# Hsp70-binding protein 1 (Hspbp1), Mus musculus (entries 1 to 152 of 304)

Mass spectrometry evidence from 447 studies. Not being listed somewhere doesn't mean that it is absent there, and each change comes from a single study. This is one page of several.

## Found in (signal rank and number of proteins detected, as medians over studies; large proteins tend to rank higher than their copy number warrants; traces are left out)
• activated CD4+ T cells: #390 of 4600 (2 studies, 370 to 420)
• γδT17 cells: #500 of 6100 (1 study)
• activated B cells: #910 of 7800 (2 studies, 680 to 1100)
• immortalized bone marrow-derived macrophages: #890 of 5100 (3 studies, 880 to 1900)
• MutuDC cells: #1100 of 6400 (1 study)
• blood progenitor cells: #1200 of 8300 (1 study)
• round spermatids: #1100 of 6100 (2 studies, 850 to 1400)
• BMA3.1A7 cells: #1100 of 5500 (1 study)
• neuroblastoma tumor: #1300 of 8200 (2 studies, 1100 to 1500)
• muscle satellite cells: #750 of 2700 (1 study)
• mammary tumor cells: #800 of 2700 (1 study)
• pancreatic cancer organoids: #1100 of 5100 (1 study)
• T cells: #1300 of 6800 (2 studies, 1200 to 1500)
• Ba/F3 cells: #1200 of 4900 (3 studies, 860 to 1500)
• cytotoxic T cells: #1400 of 6600 (5 studies, 1000 to 2000)
• N9 microglia: #1400 of 6300 (1 study)
• BV-2 cells: #1400 of 6200 (3 studies, 1200 to 1900)
• retinal progenitor cells: #1200 of 4700 (1 study)
• testis: #1300 of 5200 (9 studies, middle half 1200 to 1400)
• somites: #1600 of 7500 (1 study)
• midbrain: #1300 of 5100 (1 study)
• cardiac outflow tract: #1500 of 6200 (1 study)
• pre-B cells: #1000 of 3100 (1 study)
• MII oocytes: #1400 of 5200 (2 studies, 1100 to 1600)
• NSC-34 cells: #1500 of 6300 (1 study)
• anterior presomitic mesoderm: #1700 of 7500 (1 study)
• spinal cord stem cell cultures: #1700 of 7700 (1 study)
• CD8+ T cells: #1600 of 6500 (14 studies, middle half 1000 to 2100)
• Neuro-2a cells: #1700 of 7200 (2 studies, 1200 to 2300)
• head: #1500 of 5800 (1 study)
• posterior presomitic mesoderm: #1800 of 7400 (1 study)
• naive CD4+ T cells: #1400 of 4200 (2 studies, 1200 to 1500)
• late 1-cell embryo: #1500 of 5200 (2 studies, 1100 to 2000)
• primary myoblasts: #1600 of 6000 (1 study)
• T-cell blasts: #1400 of 4100 (1 study)
• preCFU-E bone marrow progenitors: #1400 of 4400 (1 study)
• lens: #1200 of 3100 (2 studies, 1100 to 1300)
• bone marrow-derived macrophages: #1700 of 6100 (9 studies, middle half 1600 to 2100)
• colon epithelial cells: #1700 of 6200 (2 studies, 1100 to 2300)
• CLU177 cells: #1400 of 4100 (1 study)
• J774A.1 cells: #1700 of 5900 (1 study)
• fetal liver HSPCs: #1400 of 3800 (1 study)
• late 2-cell embryo: #1600 of 5200 (2 studies, 1100 to 2100)
• lens fiber cells: #1100 of 2300 (1 study)
• cortical neurons (Mus musculus with West Nile virus): #1600 of 4800 (1 study)
• activated splenocytes: #1600 of 5000 (1 study)
• thymus: #2000 of 7800 (3 studies, 1400 to 2900)
• RAW264.7 cells: #1600 of 5300 (3 studies, 1400 to 1800)
• B16-F10 cells: #2000 of 7400 (1 study)
• immortalized macrophages: #1600 of 4900 (1 study)
• AML12 cells: #1500 of 4100 (3 studies, 1200 to 2400)
• sperm: #1500 of 4200 (3 studies, 1200 to 1600)
• spinal cord macrophages: #2100 of 8400 (1 study)
• cortical cultures: #1500 of 4200 (1 study)
• hematopoietic progenitor cells: #1900 of 6600 (1 study)
• iKras PDAC cells: #1700 of 5100 (1 study)
• bone marrow: #2100 of 7600 (2 studies, 1700 to 2400)
• pancreatic epithelial cells: #1800 of 5400 (1 study)
• cortical cultures (Mus musculus with Human alphaherpesvirus 1): #1500 of 4100 (1 study)
• bone marrow pro/pre-B cells: #1600 of 4200 (1 study)
• small cell lung cancer cells: #1800 of 5700 (1 study)
• NCU10K cells: #1400 of 3600 (1 study)
• Th2 cells: #2000 of 7200 (2 studies, 1500 to 2600)
• reticulocytes: #1100 of 1900 (1 study)
• neural progenitor cells: #1700 of 4600 (2 studies, 1400 to 2000)
• embryo: #1800 of 5400 (2 studies, 1600 to 2000)
• embryonic stem cells: #1800 of 5000 (24 studies, middle half 1500 to 2500)
• gastruloids: #1800 of 5000 (1 study)
• Hoxb8-derived macrophages: #1800 of 5100 (2 studies, 1100 to 2500)
• diaphragm: #2000 of 6100 (1 study)
• activated T cells: #1200 of 2300 (1 study)
• rectus femoris muscle: #1300 of 2700 (1 study)
• soleus muscle: #1800 of 4900 (4 studies, 1500 to 2900)
• B cells: #2100 of 6800 (2 studies, 2000 to 2200)
• neocortex: #1900 of 5100 (1 study)
• AML cells: #2000 of 5600 (1 study)
• triceps brachii muscle: #1200 of 2000 (1 study)
• MIN6 cells: #2000 of 5600 (2 studies, 1700 to 2200)
• NIH-3T3 cells: #1900 of 5300 (6 studies, 1300 to 2600)
• cortex: #2200 of 6700 (1 study)
• quadriceps muscle: #1700 of 4200 (2 studies, 1600 to 1900)
• CD4+ T cells: #2300 of 7100 (7 studies, 1500 to 4900)
• hippocampal neurons: #2300 of 7300 (2 studies, 2000 to 2600)
• spinal cord neural stem cells: #2000 of 5400 (1 study)
• colon (Mus musculus with Citrobacter rodentium): #1900 of 4700 (1 study)
• C2C12 cells: #2200 of 6100 (2 studies, 2000 to 2300)
• mIMCD-3 cells: #2000 of 5100 (2 studies, 1300 to 2600)
• Pfa1 embryonic fibroblasts: #1500 of 2800 (1 study)
• embryonic fibroblasts: #2200 of 6400 (19 studies, middle half 1600 to 2800)
• thoracic aorta: #2500 of 7900 (1 study)
• bone marrow-derived dendritic cells: #1600 of 3200 (1 study)
• nucleus pulposus: #1800 of 4300 (1 study)
• intestinal organoids: #2100 of 5300 (2 studies, 1800 to 2400)
• ML-1 cells: #2400 of 7000 (1 study)
• gastrocnemius muscle: #1900 of 4100 (3 studies, 1500 to 2000)
• calvaria: #2000 of 4600 (1 study)
• peripheral nerve: #1600 of 2900 (1 study)
• ileum: #2300 of 6100 (1 study)
• embryo head: #2500 of 7400 (1 study)
• macrophages: #2200 of 5500 (2 studies, 2100 to 2200)
• stomach: #2600 of 7700 (3 studies, 2600 to 2800)
• bone marrow monocytes: #1900 of 4100 (1 study)
• tibialis anterior muscle: #1600 of 2800 (1 study)
• heart: #2100 of 4800 (15 studies, middle half 1800 to 2400)
• spermatogonia: #2500 of 7300 (1 study)
• preMegE bone marrow progenitors: #1900 of 4200 (1 study)
• peritoneal macrophages: #2500 of 6800 (1 study)
• spleen T cells: #1700 of 3300 (1 study)
• preosteoclasts: #2200 of 5600 (1 study)
• tail tendon: #1400 of 2300 (1 study)
• blastocyst: #2000 of 4400 (3 studies, 1500 to 2000)
• thalamus: #2800 of 8800 (1 study)
• cultured microglia: #2500 of 7000 (1 study)
• full-grown oocytes: #1900 of 3800 (2 studies, 1500 to 2300)
• kidney medullary cells: #2000 of 4200 (1 study)
• pancreatic cancer cells: #2600 of 7100 (1 study)
• colon: #2600 of 7500 (5 studies, 2400 to 4200)
• spleen: #2600 of 7000 (10 studies, middle half 1500 to 3600)
• left atrium: #2300 of 5300 (2 studies, 1900 to 2600)
• heart left ventricle: #2200 of 5000 (3 studies, 2100 to 2400)
• oocytes: #1900 of 3600 (4 studies, 1300 to 2200)
• cardiomyocytes: #2400 of 5800 (2 studies, 1600 to 3200)
• pancreas: #2700 of 7400 (2 studies)
• distal colon: #2500 of 6000 (1 study)
• right ventricle: #2200 of 4900 (3 studies, 1400 to 2400)
• E0771 cells: #2500 of 6000 (1 study)
• B16 cells: #2400 of 5600 (1 study)
• corpus callosum: #2300 of 5100 (2 studies, 2200 to 2400)
• right atrium: #2400 of 5500 (2 studies, 1900 to 2900)
• pluripotent stem cells: #2700 of 7000 (1 study)
• nucleus accumbens: #2400 of 5400 (1 study)
• Hoxb8 progenitor cells: #2300 of 4800 (1 study)
• proximal colon: #2500 of 5900 (1 study)
• skeletal muscle: #2000 of 3800 (8 studies, middle half 1600 to 2600)
• kidney glomerulus: #3100 of 8800 (1 study)
• fibroblasts: #2700 of 6400 (2 studies, 1900 to 3400)
• pancreatic islets: #3100 of 8400 (3 studies, 2400 to 3700)
• lymph node T cells: #2800 of 7000 (1 study)
• pericytes: #2400 of 5000 (1 study)
• MH22a cells: #2700 of 6300 (1 study)
• embryonic cerebral cortex: #2700 of 6200 (2 studies, 2600 to 2700)
• primary neurons: #3300 of 9200 (1 study)
• cortical neurons: #2500 of 5400 (5 studies, 1400 to 3300)
• calvarial osteoblasts: #2400 of 4800 (1 study)
• kidney: #2800 of 6600 (13 studies, middle half 2600 to 3600)
• spermatocytes: #2900 of 7000 (1 study)
• MPC3 cells: #1800 of 2500 (1 study)
• cortical astrocytes: #2800 of 6500 (1 study)
• MEF cells: #2500 of 5100 (1 study)
• lung tumor: #2500 of 5000 (2 studies, 2200 to 2700)
• glomeruli: #3500 of 9700 (1 study)
• pelvis: #2700 of 6100 (1 study)